RSAD1 (Radical S-adenosyl methionine domain-containing protein 1, mitochondrial) in Homo sapiens

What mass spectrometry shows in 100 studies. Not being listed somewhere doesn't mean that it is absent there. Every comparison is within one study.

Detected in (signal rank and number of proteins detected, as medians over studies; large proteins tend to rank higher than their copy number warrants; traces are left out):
- urinary bladder  #940 of 1600 (1 study)
- Caco-2 cells  #1900 of 6000 (2 studies, 710 to 3000)
- Kasumi-1 cells  #1800 of 3000 (1 study)
- D283 Med cells  #3300 of 9600 (1 study)
- occipital artery  #2300 of 4200 (1 study)
- colon cancer cells  #3000 of 6100 (1 study)
- heart left ventricle  #2900 of 5500 (1 study)
- Merkel cell carcinoma xenograft tumor (Homo sapiens with Mus musculus)  #4200 of 11000 (1 study)
- 2-cell embryo  #3400 of 6100 (1 study)
- A549 cells  #4200 of 8000 (7 studies, 1700 to 5600)
- proximal tubular epithelial cells  #3800 of 6400 (1 study)
- HepG2 cells  #4200 of 7800 (9 studies, middle half 3900 to 4500)
- Ramos cells  #4000 of 6800 (1 study)
- IMR-90 cells  #4600 of 8800 (1 study)
- PSN1 cells  #4600 of 8900 (1 study)
- MIA PaCa-2 cells  #4600 of 8600 (1 study)
- Flp-In T-REx 293 cells  #4600 of 8300 (1 study)
- Jurkat cells  #4500 of 7500 (5 studies, 3100 to 4800)
- KBM-7 cells  #4500 of 7500 (1 study)
- pancreatic cancer cells  #3900 of 5900 (2 studies, 2700 to 5200)
- MV4-11 cells  #4600 of 7400 (1 study)
- H1299 cells  #4600 of 7500 (2 studies, 4300 to 5000)
- BE(2)-C cells  #4600 of 7400 (1 study)
- SK-N-BE(2) cells  #4700 of 7600 (1 study)
- embryonic stem cells  #4500 of 6900 (1 study)
- RKO cells  #4500 of 7000 (1 study)
- cancer cell lines  #4500 of 6600 (1 study)
- HEK293T cells  #5200 of 8500 (6 studies, 4000 to 6400)
- valve interstitial cells  #5000 of 7600 (1 study)
- HEK293 cells  #5000 of 7700 (7 studies, 4100 to 5700)
- embryoid bodies  #5600 of 9500 (1 study)
- OV231 cells  #4900 of 7200 (1 study)
- LS180 cells  #6000 of 11000 (1 study)
- HCT116 cells  #5500 of 8800 (4 studies, 4400 to 6800)
- SH-SY5Y cells  #5500 of 8700 (5 studies, 5000 to 6000)
- U2OS cells  #5500 of 8700 (3 studies, 5500 to 5900)
- cultured cancer cells  #5500 of 8300 (1 study)
- induced pluripotent stem cells  #5400 of 8000 (4 studies, 5100 to 5900)
- iPSC-derived cardiomyocytes  #6400 of 11000 (1 study)
- KCNR cells  #5800 of 8700 (1 study)
- OVCAR-3 cells  #5800 of 8700 (2 studies, 4700 to 6800)
- MCF7 cells  #5700 of 8300 (1 study)
- ovarian tumor  #6000 of 8900 (1 study)
- lentoid bodies  #6000 of 8700 (1 study)
- SW1463 cells  #6000 of 8600 (1 study)
- A375 cells  #6100 of 9000 (1 study)
- PC-3 cells  #6200 of 9000 (1 study)
- LNCaP cells  #6200 of 8800 (1 study)
- SK-MEL-28 cells  #7200 of 11000 (1 study)
- MDA-MB-468 cells  #7500 of 11000 (1 study)

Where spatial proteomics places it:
- mitochondrion  NCI-H2009 cells, Flp-In 293 cells, HEK293 cells, A549 cells
- mitochondrial matrix  HCC827 cells, NCI-H322 cells, U251 cells

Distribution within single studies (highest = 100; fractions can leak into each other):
- biliary tract cancer cell lines 100, autonomic ganglia cancer cell lines 88, endometrium cancer cell lines 87, prostate cancer cell lines 87, down to upper aerodigestive tract cancer cell lines 49
- HCC1599 cells 100, MDA-MB-453 cells 71, HCC2157 cells 70, MDA-MB-468 cells 53, down to BT-549 cells 43
- A3 cells 100, Jurkat cells 70, MOLT-4 cells 69, 697 cells 58, down to COG-LL-394h cells 22
- MCF-12F cells mitochondria 100, T47D cells mitochondria 21, MDA-MB-231 cells mitochondria 2

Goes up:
- 20 µM E2 vs untreated — human BT474 breast cancer cells — 2.4× (n=4)
- day 60 vs day 5 of maturation, cTnC D65A mutant — human iPSC-derived cardiomyocytes — 5.7× (n=3)
- transformed M1B26 cells vs MCF10A cells — FACS-sorted green-labelled human M1B26 cells (transformed MCF10A derivative) vs FACS-sorted red-labelled human MCF10A breast epithelial cells — 1.6× (n=5)

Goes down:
- CR-1-31-B (10 nM, 36 h) vs DMSO — human A375 melanoma cells — 1.8× (n=4)
- EBV infection (7 days) vs uninfected — primary B cells isolated from human peripheral blood and cultured — 1.7× (n=3)
- STBD1 siRNA knockdown vs control siRNA — human clear cell renal cell carcinoma (ccRCC) cell line cells — 1.7× (n=3)
- covalent PIN1 inhibitor CL41 vs DMSO — cultured human cells — 2× (n=2)
- covalent PIN1 inhibitor CL71 vs DMSO — cultured human cells — 1.9× (n=2)
- CB039 (24 h) vs DMSO — human HCT-116 colon cancer cells — 1.8× (n=4)
- COX6B1 knockout vs wild type — human HEK293 cells — 1.5× (n=3)
- doxycycline-induced SPG7 E409Q vs uninduced (DMSO) — human HEK cells with inducible His-tagged SPG7 — 2.8× (n=5)
- chronic heat stress 39 °C for 1 day vs 37 °C, Hsp90α knockout — human HEK293T cells — 1.5× (n=3)
- chronic heat stress 39 °C for 4 days vs 37 °C, Hsp90α knockout — human HEK293T cells — 1.6× (n=3)
- elesclomol with CuCl2 vs vehicle (DMSO) — human HT-1080 fibrosarcoma cells — 1.8× (n=3)
- day 7 of neuronal induction vs undifferentiated iPSCs — human iPSC-derived cells carrying doxycycline-inducible NGN2, cultured feeder-free — 2.6× (n=3)
- day 14 of neuronal induction vs undifferentiated iPSCs — human iPSC-derived cells carrying doxycycline-inducible NGN2, cultured feeder-free — 1.8× (n=3)
- day 17 of differentiation vs day 0 — human induced pluripotent stem cells differentiated into keratinocytes in culture — 1.7× (n=5)
- LPS (24 h) vs unstimulated — human iPSC-derived macrophages (KOLF2 line) differentiated in culture — 2.4× (n=3)
- day 3 of neuronal differentiation vs undifferentiated iPSCs — human KOLF2.1J iPSCs differentiated into neurons in culture — 2.7× (n=5)
- day 7 of neuronal differentiation vs undifferentiated iPSCs — human KOLF2.1J iPSCs differentiated into neurons in culture — 4.9× (n=5)
- day 10 of neuronal differentiation vs undifferentiated iPSCs — human KOLF2.1J iPSCs differentiated into neurons in culture — 4.2× (n=5)
- day 14 of neuronal differentiation vs undifferentiated iPSCs — human KOLF2.1J iPSCs differentiated into neurons in culture — 5.9× (n=5); this study has 2 more such comparisons
- compound T (48 h) vs DMSO — human LNCaP cells — 2.6× (n=3)
- long-term estrogen-deprived (LTED) cells in their own estrogen-free medium vs parental cells in normal medium — human MCF7 breast cancer cells — quantified only in parental (n=3)
- sotorasib plus JWJ-01-306 vs sotorasib alone (3 days) — human pancreatic ductal adenocarcinoma cells — 1.6× (n=3)
- 5 uM brequinar (7 days) vs DMSO — human PaTu-8902 pancreatic cancer cells — 1.6× (n=3)
- compound T (48 h) vs DMSO — human PC3 cells — quantified only in PC3 DMSO (n=3)
- day 8 vs day 0 of neuronal induction, 2D culture — human ReNcell neural stem cells differentiated into neurons — 2.2× (n=2)
- VZV infection (48 h) vs uninfected — human SK-N-BE2 neuroblastoma cells — 1.6× (n=12)

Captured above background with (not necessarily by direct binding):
- FLAG-STREP-Elongin-C/MYC-Elongin-B pull-down vs FLAG-STREP empty vector pull-down — anti-FLAG/STREP affinity purifications from human HEK293T cells — quantified only in Elongin-C bait (n=3)
- E273T envelope pull-down vs control pull-down — anti-FLAG pull-downs from human Huh7 cells expressing FLAG-tagged dengue virus envelope protein — quantified only in Huh7 E273T (n=3)
- 673A-MA probe pull-down vs DMSO no-probe control — streptavidin pull-downs from human cells with doxycycline-induced NRAS Q61R expression after 14 days of senescence induction — quantified only in 673A-MA probe (n=4)
- Cav-1 pull-down vs IgG isotype control pull-down — anti-Cav-1 pull-downs from human XG-21 myeloma cells vs anti-IgG isotype control pull-downs from human XG-21 myeloma cells — quantified only in Cav-1 IP (n=5)

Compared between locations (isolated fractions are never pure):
- membrane/organelle fraction vs cytosol, resting cells — Homo sapiens CD4+ T cells — 2.7× higher (n=3)
- HepG2 cells vs PH5CH hepatocytes — Homo sapiens — 4.3× higher (n=3)

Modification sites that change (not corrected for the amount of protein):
- S30 phosphorylation (Q9HA92): cisplatin for 24 h vs untreated, V5-CT45 cells — human OVCAR5 ovarian cancer cells — 3× lower (n=4)